Title: CD274 (Programmed cell death 1 ligand 1) in Homo sapiens

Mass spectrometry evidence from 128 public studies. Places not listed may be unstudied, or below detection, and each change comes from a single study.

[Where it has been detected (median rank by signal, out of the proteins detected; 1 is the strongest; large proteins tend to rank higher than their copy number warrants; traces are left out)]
* mature monocyte-derived dendritic cells (Homo sapiens with human herpesvirus 1) — rank 150 of 3800 (1 study)
* mature monocyte-derived dendritic cells — rank 190 of 3800 (1 study)
* monocyte-derived mature dendritic cells (Homo sapiens with Human alphaherpesvirus 1) — rank 200 of 3900 (1 study)
* monocyte-derived mature dendritic cells — rank 210 of 3900 (1 study)
* monocyte-derived mature dendritic cells (Homo sapiens with Human alphaherpesvirus 2) — rank 210 of 3900 (1 study)
* mature monocyte-derived dendritic cells (Homo sapiens with human herpesvirus 2) — rank 240 of 3800 (1 study)
* macrophages — rank 1100 of 3900 (1 study)
* RKO cells — rank 1500 of 6500 (6 studies, 1100 to 1800)
* monocyte-derived macrophages — rank 1600 of 5000 (6 studies, 160 to 3400)
* astrocytes — rank 2000 of 5600 (1 study)
* astrocytes (Homo sapiens with Severe acute respiratory syndrome coronavirus 2) — rank 2000 of 5600 (1 study)
* astrocytes (Homo sapiens with Human immunodeficiency virus 1 with Severe acute respiratory syndrome coronavirus 2) — rank 2000 of 5600 (1 study)
* BJ-5ta cells — rank 2200 of 6400 (1 study)
* circulating osteoprogenitor cells — rank 1500 of 2900 (1 study)
* CD4+ T cells — rank 2700 of 7700 (1 study)
* SU.86.86 cells — rank 2700 of 7900 (1 study)
* trophoblast stem cells — rank 2100 of 4400 (1 study)
* limbal epithelial stem cells — rank 2100 of 4100 (1 study)
* luminal progenitor cells — rank 2600 of 5800 (1 study)
* giant cell tumor of bone cells — rank 2900 of 7000 (1 study)
* podocytes — rank 2000 of 2900 (1 study)
* keratinocytes — rank 2300 of 4000 (1 study)
* N/TERT-1 keratinocytes — rank 3300 of 6900 (1 study)
* placenta barrier model — rank 3500 of 7000 (1 study)
* T cells — rank 2600 of 4000 (1 study)
* pleura — rank 3100 of 5500 (1 study)
* HT-1080 cells — rank 3800 of 8200 (3 studies, 2700 to 4400)
* breast — rank 3300 of 5900 (1 study)
* bronchial epithelial cells (Homo sapiens with Severe acute respiratory syndrome coronavirus 2) — rank 3300 of 5400 (1 study)
* iPSC-derived endothelial cells — rank 3700 of 6700 (1 study)
* MDA-MB-231 cells — rank 3600 of 6200 (11 studies, middle half 2000 to 3700)
* ARPE-19 cells — rank 4200 of 8300 (1 study)
* SUM159PT cells — rank 3400 of 5300 (1 study)
* RC-K8 cells — rank 4200 of 7800 (1 study)
* myotubes — rank 3300 of 4800 (1 study)
* H441 cells — rank 4300 of 7600 (1 study)
* HEL cells — rank 3700 of 5500 (1 study)
* HUVEC — rank 3900 of 6300 (2 studies, 3500 to 4300)
* BLM cells — rank 4400 of 7700 (1 study)
* mesenchymal stem cells — rank 4400 of 7500 (1 study)
* dermal microvascular endothelial cells — rank 4100 of 6500 (1 study)
* blood outgrowth endothelial cells — rank 4600 of 8300 (1 study)
* gastric cancer cell lines — rank 4500 of 7500 (1 study)
* iPSC-derived astrocytes — rank 4300 of 6900 (2 studies, 4100 to 4500)
* NCI-H292 cells — rank 4000 of 6000 (1 study)
* IMR-90 cells — rank 4600 of 7500 (1 study)
* metastatic pancreatic ductal adenocarcinoma tumor — rank 4500 of 7000 (1 study)
* HCT116 cells — rank 5200 of 9000 (1 study)
* SK-MEL-147 cells — rank 5000 of 8000 (1 study)
* iPSC-derived macrophages — rank 4800 of 7200 (2 studies, 3600 to 6100)
* LPS141 cells — rank 5200 of 8200 (1 study)
* A375 cells — rank 5500 of 9000 (1 study)
* LM2 cells — rank 5000 of 7400 (1 study)
* SNU-C5 cells (Homo sapiens with Escherichia coli) — rank 5800 of 9100 (1 study)
* SNU-C5 cells — rank 5400 of 8000 (1 study)
* brain endothelial cells — rank 5700 of 8500 (1 study)
* embryoid bodies — rank 6000 of 8900 (1 study)
* cardiac endothelial cells — rank 5800 of 8400 (1 study)
* lymphoma cell lines — rank 6100 of 9100 (1 study)

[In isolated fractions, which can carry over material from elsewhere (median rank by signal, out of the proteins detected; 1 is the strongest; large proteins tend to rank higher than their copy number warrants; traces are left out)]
* N/TERT keratinocytes, cell surface — rank 290 of 2800 (1 study)
* MDA-MB-231 cells, cell surface — rank 120 of 450 (1 study)
* EBV B lymphoblastoid cells, cell surface — rank 410 of 2700 (1 study)
* SK-N-AS cells, plasma membrane — rank 1200 of 4400 (1 study)

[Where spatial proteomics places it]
* plasma membrane — MRC-5 cells

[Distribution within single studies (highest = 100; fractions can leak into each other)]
* thyroid cancer cells 100, urinary tract cancer cells 50, biliary tract cancer cell lines 49, pleura cancer cell lines 40, down to soft tissue cancer cell lines 4
* hCMEC/D3 cells plasma membrane 100, HBMEC/ciB cells plasma membrane 73, hCMEC/D3 cells crude membranes 48, HBMEC/ciB cells crude membranes 37
* HCC1954 cells 100, BT-549 cells 31, HCC1937 cells 20, HCC70 cells 20, down to MCF7 cells 9
* BT-20 cells 100, HCC38 cells 83, SUM149PT cells 37, HCC1143 cells 25, down to MCF7 cells 11
* MDA-MB-231 cells 100, BT-549 cells 40, HCC1937 cells 30, SUM185PE cells 19, down to HCC2157 cells 16
* RKO cells 100, HT-29 cells 7, induced pluripotent stem cells 6
* EBV B lymphoblastoid cells cell surface 100, BEL-1 cells cell surface 3, SUP-B15 cells cell surface 2
* COG-LL-356h cells 100, CCRF-SB cells 91, MOLT-3 cells 17, NALM-16 cells 15, down to ALL-PO cells 5
* SU.86.86 cells 100
* RKO cells 100, LNCaP cells 3, U2OS cells 1
* astrocytes membranes 100, GIN28 cells membranes 95, GIN31 cells membranes 54, GIN8 cells membranes 39
* fractions of MDA-MB-231 cells: motile vesicles 100, large extracellular vesicles 69, blebbisomes 54, small extracellular vesicles 24

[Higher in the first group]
* IFN-beta deltaS13 10x vs mock — human A549 lung epithelial cells carrying an ISG15-promoter Renilla reporter (AIR cells) — quantified only in dS13 IFNb 10x (n=3)
* LPS (24 h) vs untreated — differentiated polarized monolayers of human ARPE-19 cells — 1.5-fold (n=3)
* EBV infection (2 days) vs uninfected — primary B cells isolated from human peripheral blood and cultured — 2.2-fold (n=3)
* EBV infection (4 days) vs uninfected — primary B cells isolated from human peripheral blood and cultured — 2-fold (n=3)
* EBV infection (7 days) vs uninfected — primary B cells isolated from human peripheral blood and cultured — 2.1-fold (n=3)
* EBV infection (14 days) vs uninfected — primary B cells isolated from human peripheral blood and cultured — 2.4-fold (n=3)
* EBV infection (28 days) vs uninfected — primary B cells isolated from human peripheral blood and cultured — 2.9-fold (n=3)
* interferon gamma vs untreated — cultured human brain endothelial cells — 4.3-fold (n=3)
* SARS-CoV-2 infection vs mock, both vehicle-treated — primary normal human bronchial epithelial cells (NHBE) grown in culture — 2.2-fold (n=6)
* ancestral SARS-CoV-2 (3 days) vs UV-inactivated ancestral virus — human Calu-3 lung adenocarcinoma cells — 2.3-fold (n=3)
* ancestral SARS-CoV-2 (3 days) vs not infected — human Calu-3 lung adenocarcinoma cells — 2.4-fold (n=3)
* alpha variant SARS-CoV-2 (3 days) vs not infected — human Calu-3 lung adenocarcinoma cells — 2.7-fold (n=3)
* ancestral SARS-CoV-2 (7 days) vs UV-inactivated ancestral virus — human Calu-3 lung adenocarcinoma cells — 1.4-fold (n=3); this study has 2 more such comparisons
* interferon gamma vs untreated — cultured human cardiac endothelial cells — 4.8-fold (n=3)
* IFNα2a vs untreated — cell surface-enriched proteins from primary human CD14+ monocytes cultured overnight — 2.1-fold (n=5)
* 1% O2 vs 20% O2 for 7 days — primary human coronary artery endothelial cells cultured for 7 days — quantified only in 1% O2 (n=5)
* embryoid body differentiation vs undifferentiated stem cells — embryoid bodies differentiated from human HS980 embryonic stem cells vs human HS980 embryonic stem cells — 3.6-fold (n=3)
* Sendai virus (6 h) vs uninfected — human fibroblast cells — 1.5-fold (n=2)
* Sendai virus (8 h) vs uninfected — human fibroblast cells — 1.8-fold (n=2)
* HSV-1 infection 36 h vs 0 h — human gingival fibroblasts cultured in vitro — 1.5-fold (n=3)
* HSV-1 infection 48 h vs 0 h — human gingival fibroblasts cultured in vitro — 1.5-fold (n=3)
* 5 µM FRB44 vs untreated — patient-derived GNS166 glioma stem cells cultured as adherent neural stem cell cultures — 2-fold (n=4)
* 5 µM FRB56 vs untreated — patient-derived GNS166 glioma stem cells cultured as adherent neural stem cell cultures — 1.7-fold (n=4)
* HCMV infection (72 h) vs mock, in ZAP knockout cells — human HFF-1 foreskin fibroblasts — quantified only in KO HCMV 72h (n=4)
* narciclasine (24 h) vs DMSO — human HMC3 microglial cells — 2.7-fold (n=3)
* Torin2 (24 h) vs DMSO — human HMC3 microglial cells — 1.8-fold (n=3)
* NCGC-6782 (1 µM, 24 h) vs DMSO — human HT-1080 cells — 3.4-fold (n=4)
* interferon gamma vs untreated — cultured human umbilical vein endothelial cells — 6.9-fold (n=3)
* iPSC-derived endothelial cells (day 21) vs undifferentiated iPSCs — human iPSC-derived endothelial cells vs human induced pluripotent stem cells — quantified only in iEC (n=3)
* day 17 of differentiation vs day 0 — human induced pluripotent stem cells differentiated into keratinocytes in culture — quantified only in Day 17 (n=5)
* passage 0 vs day 17 of differentiation — human induced pluripotent stem cells differentiated into keratinocytes in culture — 3.4-fold (n=5)
* IFNγ plus LPS (48 h) vs untreated — macrophages differentiated from human induced pluripotent stem cells — quantified only in M1 IFNγ+LPS (n=3)
* IFNγ plus LPS vs IL-4 (48 h) — macrophages differentiated from human induced pluripotent stem cells — quantified only in M1 IFNγ+LPS (n=3)
* LPS (6 h) vs unstimulated — human iPSC-derived macrophages (KOLF2 line) differentiated in culture — 7.1-fold (n=3)
* LPS (24 h) vs unstimulated — human iPSC-derived macrophages (KOLF2 line) differentiated in culture — 13-fold (n=3)
* erdafitinib-resistant vs parental — human JMSU1 bladder cancer cells — 2.2-fold (n=3)
* interferon gamma vs untreated — cultured human kidney endothelial cells — 4.6-fold (n=3)
* interferon gamma vs untreated — cultured human liver endothelial cells — 7.6-fold (n=3)
* CL1-5 cell line vs CL1-0 cell line — membrane proteins from human lung adenocarcinoma cell lines — quantified only in CL1-5 (n=3)
* interferon gamma vs untreated — cultured human lung endothelial cells — 6.8-fold (n=3)
* stimulation (anti-CD3/CD28, IL-12, IL-18, 18 h) vs IL-2 only — IL-2 expanded human MAIT cells isolated from blood and cultured — 6-fold (n=4)
* palbociclib (7 days) vs DMSO, serum-free medium for the last 24 h — human MDA-MB-231 breast cancer cells — 1.3-fold (n=3)
* TR-57 (150 nM, 48 h) vs DMSO vehicle — human MDA-MB-231 triple-negative breast cancer cells — 1.9-fold (n=11)
* WEHI-092 (10 µM, 24 h) vs DMSO — human MDA-MB-231 breast cancer cells — 2-fold (n=5)
* WEHI-092 (10 µM, 24 h) vs DMSO — human MDA-MB-231 breast cancer cells — 1.5-fold (n=4)
* WEHI-092 (24 h) vs DMSO — human MDA-MB-231 breast cancer cells — 2-fold (n=5)
* radioresistant vs parental (radiosensitive) — human MDA-MB-231 triple-negative breast cancer cells — 1.8-fold (n=3)
* IFNα2a vs untreated — cell surface-enriched proteins from primary human pan-monocytes cultured overnight — 2.6-fold (n=2)
* interferon gamma (M1 polarisation) vs M-CSF-only control — surface proteins of human monocyte-derived macrophages differentiated in culture from CD14+ blood monocytes — 3.9-fold (n=2)
* M1 polarization (LPS + IFN-gamma) vs M2 polarization (IL-4 + IL-13) — in vitro polarized macrophages derived from blood monocytes of healthy donors — 5.9-fold (n=3)
* IFN-γ (24 h) vs no IFN-γ, both with negative control siRNA — human NCI-H1944 lung adenocarcinoma cells — 2.3-fold (n=3)
* IFN-γ (48 h) vs no IFN-γ, both with negative control siRNA — human NCI-H1944 lung adenocarcinoma cells — 2.5-fold (n=3)
* IFN-γ (24 h) vs no IFN-γ, both with PTP4A1 siRNA — human NCI-H1944 lung adenocarcinoma cells — 3.2-fold (n=3)
* IFN-γ (48 h) vs no IFN-γ, both with PTP4A1 siRNA — human NCI-H1944 lung adenocarcinoma cells — 3.5-fold (n=3)
* 500 nM brequinar (7 days) vs DMSO — human PaTu-8902 pancreatic cancer cells — 2.2-fold (n=3)
* 5 uM brequinar (7 days) vs DMSO — human PaTu-8902 pancreatic cancer cells — 1.5-fold (n=3)
* cisplatin-induced drug-resistant cells vs parental — single human PC3 prostate cancer cells — 1.6-fold (n=72)
* 12 h after enzymatic dissociation vs undissociated monolayer — human induced pluripotent stem cell-derived retinal pigment epithelium monolayers — 1.7-fold (n=3)
* 48 h after enzymatic dissociation vs undissociated monolayer — human induced pluripotent stem cell-derived retinal pigment epithelium monolayers — 1.7-fold (n=3)
* vemurafenib-resistant vs vemurafenib-sensitive parental cells — human RKO colon carcinoma cells — 9.9-fold (n=7)
* IFNγ priming vs no priming, both infected with EPEC-0 for 2 h — human SNU-C5 colorectal cancer cells — 2.5-fold (n=2)
* IFNγ priming vs no priming, both infected with EPEC-1 for 2 h — human SNU-C5 colorectal cancer cells — 2.7-fold (n=2)
* LPS + IFNγ (48 h) vs PBS control — PMA-differentiated human THP-1 macrophages — 19-fold (n=4)
* 10 µM ALGERNON (72 h) vs untreated — human U251 glioblastoma cells — 2-fold (n=3)
* temozolomide for 6 days vs untreated — human U251 glioblastoma cells under continuous temozolomide treatment — 3.4-fold (n=5)
* temozolomide for 10 days vs untreated — human U251 glioblastoma cells under continuous temozolomide treatment — 3.9-fold (n=5)
* temozolomide for 13 days vs untreated — human U251 glioblastoma cells under continuous temozolomide treatment — 3.4-fold (n=5)
* temozolomide for 21 days vs untreated — human U251 glioblastoma cells under continuous temozolomide treatment — 3.2-fold (n=5)

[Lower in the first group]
* gefitinib (48 h) vs untreated, both with control siRNA — human A431 epidermoid carcinoma cells — 1.5-fold (n=3)
* gefitinib (48 h) vs untreated, both with BCL6 siRNA — human A431 epidermoid carcinoma cells — 1.3-fold (n=3)
* osteogenic induction for 14 days vs growth medium (day 0), mock control cells — human ASC/TERT1 adipose-derived mesenchymal stem cells carrying an empty vector — 1.9-fold (n=3)
* FBL knockdown vs scrambled control, 96 h — cultured human cells — 1.4-fold (n=3)
* gefitinib-resistant HCC827/GR vs parental HCC827 — human HCC827 lung adenocarcinoma cells — quantified only in HCC827 parental (n=3)
* replicative senescent vs proliferative — NP-40-soluble fraction of human IMR90 lung fibroblasts — 2.3-fold (n=4)
* replicative senescent vs proliferative, both ATP-supplemented — NP-40-soluble fraction of human IMR90 lung fibroblasts — 2.3-fold (n=4)
* serum starvation (0.01% FBS, 1 day) vs complete medium — proliferative early-passage human IMR90 lung fibroblasts — 1.5-fold (n=3)
* replicative senescent vs proliferative cells — human IMR90 lung fibroblasts — 1.8-fold (n=4)
* replicative senescence vs proliferative — human IMR90 lung fibroblasts — 1.7-fold (n=4)
* replicative senescence vs proliferative, both treated with 8 uM Bortezomib for 4 h — human IMR90 lung fibroblasts — 1.9-fold (n=4)
* iPSC 201B7 vs parental dermal fibroblasts — human induced pluripotent stem cells 201B7 vs human dermal fibroblasts HDF1388 in culture — quantified only in Fibroblasts (n=3)
* differentiation day 1 (24 h) vs proliferating myoblasts (day -1) — immortalized human KM155C25 skeletal muscle satellite cells — 1.7-fold (n=3)
* M2a vs M1 polarization, both in 2D culture — human macrophages cultured on type I collagen — 6.3-fold (n=2)
* M2a vs M1 polarization, both in 3D collagen gel — human macrophages cultured on type I collagen — 14-fold (n=2)
* M2a (M-CSF, then IL-4 and IL-13) vs M1 (GM-CSF, then LPS and IFN-γ) — primary human monocyte-derived macrophages differentiated in vitro from blood CD14+ monocytes — 51-fold (n=4)
* M2c (M-CSF, then IL-10) vs M1 (GM-CSF, then LPS and IFN-γ) — primary human monocyte-derived macrophages differentiated in vitro from blood CD14+ monocytes — 70-fold (n=4)
* CAF-induced MDSC vs immature dendritic cells — monocyte-derived myeloid cells from healthy human blood donors — 5.2-fold (n=3)
* day 10 vs day 1 of differentiation, without IGF1 — primary human myotubes differentiated in culture from skeletal muscle myoblasts in serum-free medium — 3.1-fold (n=4)
* differentiation for 10 days vs undifferentiated, wild type — human SH-SY5Y neuroblastoma cells — 2.7-fold (n=3)
* 10 µM L41 (72 h) vs untreated — human U251 glioblastoma cells — 1.6-fold (n=3)
* laminar shear stress vs static — human umbilical vein endothelial cells (HUVEC) cultured under flow or static conditions — 2.2-fold (n=4)

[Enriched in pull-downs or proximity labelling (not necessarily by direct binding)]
* anti-PD-L1 proximity biotinylation pull-down vs IgG1 isotype control — streptavidin pull-downs of surface proximity-biotinylated proteins from human BLM melanoma cells — 3.8-fold (n=3)
* galectin-9 IP vs isotype IgG IP — anti-galectin-9 immunoprecipitates from human monocyte-derived dendritic cells vs anti-IgG isotype control immunoprecipitates from human monocyte-derived dendritic cells — quantified only in Gal9 IP (n=3)
* Ac4GalNAz-labelled pull-down vs vehicle (DMSO) pull-down — streptavidin pull-downs of newly synthesized extracellular matrix proteins from human NCI-H358 lung carcinoma cells grown in decellularized rat lung scaffolds — quantified only in scaffold Ac4GalNAz (n=3)

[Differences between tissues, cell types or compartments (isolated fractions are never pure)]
* membrane/organelle fraction vs cytosol, resting cells — Homo sapiens CD4+ T cells — 2.9-fold higher (n=3)
* nuclear vs cytoplasmic fraction, mock-infected — Homo sapiens foreskin fibroblasts — quantified only in Nucleus mock (n=3)
* plasma membrane vs crude membrane in HBMEC/ciB cells — Homo sapiens HBMEC/ciB cells — 1.9-fold higher (n=3)
* plasma membrane vs crude membrane in hCMEC/D3 cells — Homo sapiens hCMEC/D3 cells — 1.9-fold higher (n=3)
* immortalized HCMEC/D3 cells vs primary HBMVEC — Homo sapiens — 3.5-fold higher (n=3)
* HUVECs vs iPSCs — Homo sapiens — quantified only in HUVEC (n=3)
* 30,000 g pellet vs 10,000 g pellet — extracellular vesicles from conditioned medium of human Jurkat cells — 3.1-fold higher (n=3)
* MoVes vs small EVs — extracellular vesicles from human MDA-MB-231 breast cancer cells — 4.4-fold higher (n=3)
* RKO cells vs iPSCs — Homo sapiens — 17-fold higher (n=3)
* RS4;11 B-ALL cells vs EBV B lymphoblastoid cells — Homo sapiens cell surface — quantified only in EBV B cells (n=3)

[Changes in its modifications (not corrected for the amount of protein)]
* S283 phosphorylation (Q9NZQ7): hypoxia and glucose deprivation vs normoxia and glucose-replete — human 5637 bladder cancer cells — 2-fold higher (n=3)
* S283 phosphorylation (Q9NZQ7): CRP-XL (10 µg/ml, 5 min) vs resting — washed blood platelets from healthy adult volunteers — 1.3-fold lower (n=5)
* S283 phosphorylation (Q9NZQ7): MRTX1257 (72 h) vs DMSO — human NCI-H358 lung cancer cells — 2.4-fold lower (n=4)
* S283 phosphorylation (Q9NZQ7): monkeypox virus infection (24 h) vs mock — human foreskin fibroblast HFF-1 cells — 2.4-fold higher (n=5)
* S283 phosphorylation (Q9NZQ7): M2a (M-CSF, then IL-4 and IL-13) vs M1 (GM-CSF, then LPS and IFN-γ) — primary human monocyte-derived macrophages differentiated in vitro from blood CD14+ monocytes — 13-fold lower (n=4)
* S283 phosphorylation (Q9NZQ7): copanlisib plus subasumstat (24 h) vs vehicle control (24 h) — human pancreatic ductal adenocarcinoma cells — 1.8-fold higher (n=3)
* S283 phosphorylation (Q9NZQ7): SCF (30 min) vs untreated — human skin-derived mast cells cultured from skin — 2.9-fold lower (n=3)
* S283 phosphorylation (Q9NZQ7): SCF (30 min) vs untreated — human skin-derived mast cells cultured from foreskin tissue — 2.9-fold lower (n=3)
* S283 phosphorylation (Q9NZQ7): hypoxia and glucose deprivation vs normoxia and glucose-replete — human T24 bladder cancer cells — 2.5-fold higher (n=3)
* T290 phosphorylation (Q9NZQ7): MRTX1257 (24 h) vs DMSO — human NCI-H358 lung cancer cells — 1.4-fold lower (n=4)